Title: LOC123190806 – alanine transaminase, Triticum aestivum

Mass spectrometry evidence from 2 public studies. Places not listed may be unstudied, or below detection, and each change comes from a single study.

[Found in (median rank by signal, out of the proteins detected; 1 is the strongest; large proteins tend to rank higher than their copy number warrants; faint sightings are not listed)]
wheat flour	#81 of 1900 (1 study)
sourdough (microbial community with Triticum aestivum)	#120 of 2500 (1 study)
root	#270 of 6100 (1 study)